**Streptomyces coelicolor Secreted protein (SCO6198)**

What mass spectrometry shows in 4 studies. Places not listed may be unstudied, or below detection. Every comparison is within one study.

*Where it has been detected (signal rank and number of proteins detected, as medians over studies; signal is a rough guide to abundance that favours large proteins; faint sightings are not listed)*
- cultured cells: #310 of 1900 (4 studies, 120 to 860)

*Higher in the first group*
- M1152 vs M145 at 33 h after inoculation — mycelium of Streptomyces coelicolor M1152 from batch fermentations vs mycelium of Streptomyces coelicolor M145 from batch fermentations — 3.4-fold (n=3)
- strain 9H1A vs wild type — Streptomyces coelicolor colonies grown on SFM agar — 1.6-fold (n=3)
- atrA overexpression vs empty vector, both in scbA deletion strain, 27 h — Streptomyces coelicolor A3(2) scbA deletion strains grown on solid 79NG medium — 1.5-fold (n=3)

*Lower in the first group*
- strain 2H1A vs wild type — Streptomyces coelicolor colonies grown on SFM agar — 1.7-fold (n=3)
- strain 9H1B vs wild type — Streptomyces coelicolor colonies grown on SFM agar — 1.6-fold (n=3)